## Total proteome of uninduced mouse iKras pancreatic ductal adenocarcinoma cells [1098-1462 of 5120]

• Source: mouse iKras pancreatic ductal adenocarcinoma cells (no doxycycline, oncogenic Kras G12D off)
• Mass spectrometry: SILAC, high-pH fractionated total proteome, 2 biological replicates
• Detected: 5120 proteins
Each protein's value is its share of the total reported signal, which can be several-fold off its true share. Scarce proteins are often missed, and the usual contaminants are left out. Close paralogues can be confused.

gene_name,name,abundance (ppm)
Gnl3,Guanine nucleotide-binding protein-like 3,100
Ap3b1,AP-3 complex subunit beta-1,100
Chordc1,Cysteine and histidine-rich domain-containing protein 1,100
Ostf1,Osteoclast-stimulating factor 1,100
Ptgr1,Prostaglandin reductase 1,100
Ilf3,Interleukin enhancer-binding factor 3,100
Bop1,Ribosome biogenesis protein BOP1,100
Mms19,MMS19 nucleotide excision repair protein homolog,100
Slc3a2,Amino acid transporter heavy chain SLC3A2,100
Map3k20,Mitogen-activated protein kinase kinase kinase 20,100
Ndufs3,"NADH dehydrogenase [ubiquinone] iron-sulfur protein 3, mitochondrial",100
Nmt1,Glycylpeptide N-tetradecanoyltransferase 1,100
Osbpl3,Oxysterol-binding protein-related protein 3,100
Dbnl,Drebrin-like protein,100
Snx1,Sorting nexin-1,100
Optn,Optineurin,100
Decr1,"2,4-dienoyl-CoA reductase [(3E)-enoyl-CoA-producing], mitochondrial",100
Nsf,Vesicle-fusing ATPase,100
Psip1,PC4 and SFRS1-interacting protein,100
Atp1b1,Sodium/potassium-transporting ATPase subunit beta-1,100
Gstm1,Glutathione S-transferase Mu 1,100
Agfg1,Arf-GAP domain and FG repeat-containing protein 1,100
Comt,Catechol O-methyltransferase,100
Ints3,Integrator complex subunit 3,99
Ciapin1,Anamorsin,99
Abcf2,ATP-binding cassette sub-family F member 2,99
Uqcrfs1,"Cytochrome b-c1 complex subunit Rieske, mitochondrial",99
Cdh1,Cadherin-1,98
Thrap3,Thyroid hormone receptor-associated protein 3,98
Sod2,"Superoxide dismutase [Mn], mitochondrial",98
Lsm8,U6 snRNA-associated Sm-like protein LSm8,98
Zc3h15,Zinc finger CCCH domain-containing protein 15,98
Lims1,LIM and senescent cell antigen-like-containing domain protein 1,98
Mpst,3-mercaptopyruvate sulfurtransferase,98
Nrdc,Nardilysin,98
Pls1,Plastin-1,98
Shmt1,"Serine hydroxymethyltransferase, cytosolic",97
Irgm1,Immunity-related GTPase family M protein 1,97
Sf3a3,Splicing factor 3A subunit 3,97
Scrn1,Secernin-1,97
Iars2,"Isoleucine--tRNA ligase, mitochondrial",97
Gpd1,"Glycerol-3-phosphate dehydrogenase [NAD(+)], cytoplasmic",97
Timm13,Mitochondrial import inner membrane translocase subunit Tim13,97
Dnaja2,DnaJ homolog subfamily A member 2,97
Naa25,"N-alpha-acetyltransferase 25, NatB auxiliary subunit",96
Pef1,Peflin,96
Aacs,Acetoacetyl-CoA synthetase,96
Nudt2,Bis(5'-nucleosyl)-tetraphosphatase [asymmetrical],96
Atp6v0d1,V-type proton ATPase subunit d 1,96
Rbmxl1/Rbmx,"RNA binding motif protein, X-linked-like-1",96
Rab6a/Rab6b,Ras-related protein Rab-6A,96
Isyna1,Inositol-3-phosphate synthase 1,96
Cherp,Calcium homeostasis endoplasmic reticulum protein,96
Itga2,Integrin alpha-2,95
Tbl3,Transducin beta-like protein 3,95
Prkar1a,cAMP-dependent protein kinase type I-alpha regulatory subunit,95
Wdr26,WD repeat-containing protein 26,95
Camk2d,Calcium/calmodulin-dependent protein kinase type II subunit delta,95
Smc2,Structural maintenance of chromosomes protein 2,95
Igf2bp1,Insulin-like growth factor 2 mRNA-binding protein 1,95
Gmfb,Glia maturation factor beta,95
Myo5c,Unconventional myosin-Va,95
Dsp,Desmoplakin,95
Tmed7,Transmembrane emp24 domain-containing protein 7,95
Clta,Clathrin light chain A,94
Nup93,Nuclear pore complex protein Nup93,94
G3bp2,Ras GTPase-activating protein-binding protein 2,94
Vcam1,Vascular cell adhesion protein 1,94
Wdr12,Ribosome biogenesis protein WDR12,94
Usp15,Ubiquitin carboxyl-terminal hydrolase 15,94
Washc2,WASH complex subunit 2,94
Ppa2,"Inorganic pyrophosphatase 2, mitochondrial",94
Aldh7a1,Alpha-aminoadipic semialdehyde dehydrogenase,94
Tra2a,Transformer-2 protein homolog alpha,93
Cops3,COP9 signalosome complex subunit 3,93
Hpcal1,Hippocalcin-like protein 1,93
Nup214,Nuclear pore complex protein Nup214,93
Agps,"Alkyldihydroxyacetonephosphate synthase, peroxisomal",93
S100a4,Protein S100-A4,93
Sf3b6,Splicing factor 3B subunit 6,93
Son,Protein SON,93
E9Q4S2,,93
Colgalt1,Procollagen galactosyltransferase 1,92
Unc45a,Protein unc-45 homolog A,92
Nup205,MKIAA0225 protein,92
Gale,UDP-glucose 4-epimerase,92
Lrrc40,Leucine-rich repeat-containing protein 40,92
Cops7a,COP9 signalosome complex subunit 7a,92
Rbm8a,RNA-binding protein 8A,92
Rpl28,Large ribosomal subunit protein eL28,92
Txndc17,Thioredoxin domain-containing protein 17,91
Ppfibp1,Liprin-beta-1,91
Ccar1,Cell division cycle and apoptosis regulator protein 1,91
Fam114a2,Protein FAM114A2,91
Raly,RNA-binding protein Raly,91
Hcfc1,Host cell factor 1,91
Tsc22d1,TSC22 domain family protein 1,90
Snrpa1,U2 small nuclear ribonucleoprotein A',90
Mfge8,Lactadherin,90
Pfdn1,Prefoldin subunit 1,90
Aip,AH receptor-interacting protein,90
Lypla1,Acyl-protein thioesterase 1,90
Ctsl,Procathepsin L,90
Taf15,"TAF15 RNA polymerase II, TATA box binding protein (TBP)-associated factor",90
Septin8,Septin-8,90
Nif3l1,NIF3-like protein 1,89
Galk1,Galactokinase,89
Pdxdc1,Pyridoxal-dependent decarboxylase domain-containing protein 1,89
Ero1a,ERO1-like protein alpha,89
Glul,Glutamine synthetase,89
Pfdn6,Prefoldin subunit 6,89
Bag2,BAG family molecular chaperone regulator 2,89
Fam98b,Protein FAM98B,89
Lmnb2,Lamin-B2,88
Tcp11l1,T-complex protein 11-like protein 1,88
Trnt1,"CCA tRNA nucleotidyltransferase 1, mitochondrial",88
Flot1,Flotillin-1,88
Magoh/Magohb,Protein mago nashi homolog,88
Aldh1l2,Mitochondrial 10-formyltetrahydrofolate dehydrogenase,88
Gga1,ADP-ribosylation factor-binding protein GGA1,88
Efl1,Elongation factor-like GTPase 1,88
Dock7,Dedicator of cytokinesis protein 7,88
Oxsr1,Serine/threonine-protein kinase OSR1,88
Hmbs,Porphobilinogen deaminase,88
Lamp2,Lysosome-associated membrane glycoprotein 2,88
Rnmt,mRNA cap guanine-N(7) methyltransferase,88
Sfxn3,Sideroflexin-3,87
Fhl2,Four and a half LIM domains protein 2,87
Arl8a,ADP-ribosylation factor-like protein 8A,87
Raver1,Ribonucleoprotein PTB-binding 1,87
Bid,BH3-interacting domain death agonist,87
Ndufa9,"NADH dehydrogenase [ubiquinone] 1 alpha subcomplex subunit 9, mitochondrial",87
S100a16,Protein S100-A16,87
Lgmn,Legumain,87
Pitpnb,Phosphatidylinositol transfer protein beta isoform,87
Hnrnpdl,Heterogeneous nuclear ribonucleoprotein D-like,86
Fah,Fumarylacetoacetase,86
Sbds,Ribosome maturation protein SBDS,86
Drg2,Developmentally-regulated GTP-binding protein 2,86
Asl,Argininosuccinate lyase,86
Cab39,Calcium-binding protein 39,86
P10404,MLV-related proviral Env polyprotein,86
Dut,Deoxyuridine 5'-triphosphate nucleotidohydrolase,86
Prpf40a,Pre-mRNA-processing factor 40 homolog A,86
Rcn2,Reticulocalbin-2,86
Dnajc8,DnaJ homolog subfamily C member 8,85
Arl1,ADP-ribosylation factor-like protein 1,85
Ndufs2,"NADH dehydrogenase [ubiquinone] iron-sulfur protein 2, mitochondrial",85
Pgm2,Phosphopentomutase,85
Prkar2a,cAMP-dependent protein kinase type II-alpha regulatory subunit,85
Nampt,Nicotinamide phosphoribosyltransferase,85
Pdcd5,Programmed cell death protein 5,85
Cops5,COP9 signalosome complex subunit 5,84
Ddx23,Probable ATP-dependent RNA helicase DDX23,84
Hectd1,E3 ubiquitin-protein ligase HECTD1,84
Dap3,Small ribosomal subunit protein mS29,84
Pfdn2,Prefoldin subunit 2,84
Parva,Alpha-parvin,84
Chmp4b,Charged multivesicular body protein 4b,84
Cryz,Quinone oxidoreductase,84
Hspa14,Heat shock 70 kDa protein 14,84
Clint1,Clathrin interactor 1,83
Nol6,Nucleolar protein 6,83
Fam91a1,Protein FAM91A1,83
Msh6,DNA mismatch repair protein Msh6,83
Snrnp40,U5 small nuclear ribonucleoprotein 40 kDa protein,83
Sdhb,"Succinate dehydrogenase [ubiquinone] iron-sulfur subunit, mitochondrial",83
Thoc2,THO complex subunit 2,83
Src,Proto-oncogene tyrosine-protein kinase Src,83
Tfg,PB1 domain-containing protein,83
Adss1,Adenylosuccinate synthetase isozyme 1,83
Rnf213,E3 ubiquitin-protein ligase RNF213,83
Tomm34,Mitochondrial import receptor subunit TOM34,83
Esyt1,Extended synaptotagmin-1,83
Lrp1,Prolow-density lipoprotein receptor-related protein 1,82
Elp1,Elongator complex protein 1,82
Gfm1,"Elongation factor G, mitochondrial",82
Nudt21,Cleavage and polyadenylation specificity factor subunit 5,82
Spag9,C-Jun-amino-terminal kinase-interacting protein 4,82
Erp44,Endoplasmic reticulum resident protein 44,82
Hgs,Hepatocyte growth factor-regulated tyrosine kinase substrate,82
Xrcc6,X-ray repair cross-complementing protein 6,82
H1-4,Histone H1.4,82
Jpt2,Jupiter microtubule associated homolog 2,81
Nup50,Nuclear pore complex protein Nup50,81
Prkci,Protein kinase C iota type,81
Pbdc1,Protein PBDC1,81
Gorasp2,Golgi reassembly-stacking protein 2,80
Ptpn11,Tyrosine-protein phosphatase non-receptor type 11,80
Dhrs4,Dehydrogenase/reductase SDR family member 4,80
Safb,Scaffold attachment factor B1,80
Naxd,ATP-dependent (S)-NAD(P)H-hydrate dehydratase,80
Manf,Mesencephalic astrocyte-derived neurotrophic factor,80
Sms,Spermine synthase,80
Rab10,Ras-related protein Rab-10,80
Rpl19,Large ribosomal subunit protein eL19,80
Gns,N-acetylglucosamine-6-sulfatase,80
Hdac2,Histone deacetylase 2,80
Srsf10,Serine/arginine-rich splicing factor 10,80
Rpa1,Replication protein A 70 kDa DNA-binding subunit,80
Mmut,"Methylmalonyl-CoA mutase, mitochondrial",79
Tbc1d15,TBC1 domain family member 15,79
Snx12,Sorting nexin-12,79
Ppp5c,Serine/threonine-protein phosphatase 5,79
Fermt2,Fermitin family homolog 2,79
Arl2,ADP-ribosylation factor-like protein 2,79
Serpinb9b,R86,79
Ckap5,Cytoskeleton-associated protein 5,78
Clasp1,CLIP-associating protein 1,78
Vps35l,VPS35 endosomal protein-sorting factor-like,78
Npepl1,Probable aminopeptidase NPEPL1,78
Naa10,N-alpha-acetyltransferase 10,78
Dnajc10,DnaJ homolog subfamily C member 10,78
Ndufa4,Cytochrome c oxidase subunit NDUFA4,78
Nub1,NEDD8 ultimate buster 1,78
Tcea1,Transcription elongation factor A protein 1,78
Grhpr,Glyoxylate reductase/hydroxypyruvate reductase,78
Rpl37a,Large ribosomal subunit protein eL43,78
Glg1,Golgi apparatus protein 1,78
Adi1,Acireductone dioxygenase,78
Crot,Peroxisomal carnitine O-octanoyltransferase,77
Acadsb,"Short/branched chain specific acyl-CoA dehydrogenase, mitochondrial",77
Cyrib,CYFIP-related Rac1 interactor B,77
Micos13,MICOS complex subunit MIC13,77
Osbp,Oxysterol-binding protein 1,77
F6QH50,,77
Gtf2i,General transcription factor II-I,77
Tpd52l2,Tumor protein D54,77
Wasl,Actin nucleation-promoting factor WASL,77
Drg1,Developmentally-regulated GTP-binding protein 1,77
Ube2m,NEDD8-conjugating enzyme Ubc12,77
Tnpo3,Transportin-3,77
Nploc4,Nuclear protein localization protein 4 homolog,77
Cpsf2,Cleavage and polyadenylation specificity factor subunit 2,77
Mcts1,Malignant T-cell-amplified sequence 1,76
Afg2a,ATPase family gene 2 protein homolog A,76
Srgap2,SLIT-ROBO Rho GTPase-activating protein 2,76
Cbx1,Chromobox protein homolog 1,76
Tmed10,Transmembrane emp24 domain-containing protein 10,76
Ndufs8,"NADH dehydrogenase [ubiquinone] iron-sulfur protein 8, mitochondrial",76
Snrpe,Small nuclear ribonucleoprotein E,76
Sh3glb2,Endophilin-B2,75
Sar1b,Small COPII coat GTPase SAR1B,75
Tcof1,Treacle protein,75
Kidins220,Kinase D-interacting substrate of 220 kDa,75
Polr2h,"DNA-directed RNA polymerases I, II, and III subunit RPABC3",75
Slc25a12,"Electrogenic aspartate/glutamate antiporter SLC25A12, mitochondrial",75
Tpmt,Thiopurine S-methyltransferase,75
Trim47,E3 ubiquitin-protein ligase TRIM47,75
Wdr3,WD repeat-containing protein 3,75
Prps2,Ribose-phosphate pyrophosphokinase 2,75
Setd3,Actin-histidine N-methyltransferase,75
Dctn3,Dynactin subunit 3,75
Sf3a2,Splicing factor 3A subunit 2,75
Pmpca,Mitochondrial-processing peptidase subunit alpha,74
Hnrnpul1,Heterogeneous nuclear ribonucleoprotein U-like protein 1,74
Pum3,Pumilio homolog 3,74
Atp5pb,"ATP synthase peripheral stalk subunit b, mitochondrial",74
Rps27l,Small ribosomal subunit protein eS27-like,74
Eef1e1,Eukaryotic translation elongation factor 1 epsilon-1,74
Cd44,CD44 antigen,74
Tnfaip8,Tumor necrosis factor alpha-induced protein 8,73
Lrrc47,Leucine-rich repeat-containing protein 47,73
Tm9sf3,Transmembrane 9 superfamily member 3,73
Sympk,Symplekin,73
Por,NADPH--cytochrome P450 reductase,73
Polr2b,DNA-directed RNA polymerase II subunit RPB2,73
Lamc1,Laminin subunit gamma-1,73
Pcyox1l,Prenylcysteine oxidase 1-like,73
Pabpn1,Polyadenylate-binding protein 2,73
Prkag1,5'-AMP-activated protein kinase subunit gamma-1,73
Ptpa,Serine/threonine-protein phosphatase 2A activator,73
Tmed2,Transmembrane emp24 domain-containing protein 2,73
Chchd3,MICOS complex subunit Mic19,73
Tsfm,"Elongation factor Ts, mitochondrial",73
Crip2,Cysteine-rich protein 2,73
Ddx18,ATP-dependent RNA helicase DDX18,73
Sub1,Activated RNA polymerase II transcriptional coactivator p15,73
Lss,Lanosterol synthase,72
Pxn,Paxillin,72
Itga6,Integrin alpha-6,72
Nup160,Nuclear pore complex protein Nup160,72
Myo1e,Unconventional myosin-Ie,72
Kdm1a,Lysine-specific histone demethylase 1A,72
Dync1li2,Cytoplasmic dynein 1 light intermediate chain 2,72
Sephs1,"Selenide, water dikinase 1",72
Ap2s1,AP-2 complex subunit sigma,72
Bzw2,eIF5-mimic protein 1,72
Clip1,CAP-Gly domain-containing linker protein 1,72
Pabpc4,Polyadenylate-binding protein,72
Ak1,Adenylate kinase isoenzyme 1,72
Acbd3,Golgi resident protein GCP60,72
Msto1,Protein misato homolog 1,71
Ap1m1,AP-1 complex subunit mu-1,71
Mri1,Methylthioribose-1-phosphate isomerase,71
Lamtor3,Ragulator complex protein LAMTOR3,71
Msi2,RNA-binding protein Musashi homolog 2,71
Acox1,Peroxisomal acyl-coenzyme A oxidase 1,71
Nomo1,BOS complex subunit NOMO1,71
Tkfc,Triokinase/FMN cyclase,71
Flot2,Flotillin-2,71
Nop2,28S rRNA (cytosine-C(5))-methyltransferase,71
Atxn2l,Ataxin-2-like protein,71
Mrpl47,Large ribosomal subunit protein uL29m,71
Larp4,La-related protein 4,71
Birc6,Dual E2 ubiquitin-conjugating enzyme/E3 ubiquitin-protein ligase BIRC6,70
Bola2,BolA-like protein 2,70
Nup107,Nuclear pore complex protein Nup107,70
Emc8,ER membrane protein complex subunit 8,70
Ftsj3,pre-rRNA 2'-O-ribose RNA methyltransferase FTSJ3,70
Add2,Beta-adducin,70
Abr,Active breakpoint cluster region-related protein,70
Tut4,Terminal uridylyltransferase 4,69
Pip4k2c,Phosphatidylinositol 5-phosphate 4-kinase type-2 gamma,69
Pklr,Pyruvate kinase PKLR,69
Ipo4,Importin-4,69
Uap1,UDP-N-acetylhexosamine pyrophosphorylase,69
Golph3,Golgi phosphoprotein 3,69
Tiprl,TIP41-like protein,69
Arhgef1,Rho guanine nucleotide exchange factor 1,69
Trip11,Thyroid hormone receptor interactor 11,69
Atp6v1h,V-type proton ATPase subunit H,69
Misp,Mitotic interactor and substrate of PLK1,69
Hdac1,Histone deacetylase 1,69
Rpa2,Replication protein A 32 kDa subunit,69
Luc7l3,Luc7-like protein 3,69
Ppp4r3a,Serine/threonine-protein phosphatase 4 regulatory subunit 3A,68
Actr10,Actin-related protein 10,68
Rhoc,Rho-related GTP-binding protein RhoC,68
Psme3,Proteasome activator complex subunit 3,68
Ube2h,Ubiquitin-conjugating enzyme E2 H,68
Mat2b,Methionine adenosyltransferase 2 subunit beta,68
Ilk,Scaffold protein ILK,68
Rbp1,Retinol-binding protein 1,68
Ptcd3,Small ribosomal subunit protein mS39,68
Nrbp1,Nuclear receptor-binding protein,68
Dkc1,H/ACA ribonucleoprotein complex subunit DKC1,68
Cdh6,Cadherin-6,68
Parvb,Beta-parvin,68
Agrn,Agrin,68
Canx,Calnexin,68
Pcyt1a,Choline-phosphate cytidylyltransferase A,68
Kpna6,Importin subunit alpha-7,68
Grb2,Growth factor receptor-bound protein 2,67
Herc4,Probable E3 ubiquitin-protein ligase HERC4,67
Cox4i1,"Cytochrome c oxidase subunit 4 isoform 1, mitochondrial",67
Crybg1,Crystallin beta-gamma domain containing 1,67
Ppil1,Peptidyl-prolyl cis-trans isomerase-like 1,67
Tubg1/Tubg2,Tubulin gamma-1 chain,67
Slc25a10,Mitochondrial dicarboxylate carrier,67
Gtpbp1,GTP-binding protein 1,67
Cyc1,"Cytochrome c1, heme protein, mitochondrial",67
Ddx42,ATP-dependent RNA helicase DDX42,67
Trip4,Activating signal cointegrator 1,67
Cdk4,Cyclin-dependent kinase 4,67
Kras/Hras,GTPase KRas,66
Cluh,Clustered mitochondria protein homolog,66
Camk1d,Calcium/calmodulin-dependent protein kinase type 1D,66
Tom1,Target of Myb1 membrane trafficking protein,66
Ranbp3,Ran-binding protein 3,66
E9QPT2,,66
Usp47,Ubiquitin carboxyl-terminal hydrolase 47,66
Wdr77,Methylosome protein WDR77,66
Stxbp1,Syntaxin-binding protein 1,66
Psph,Phosphoserine phosphatase,66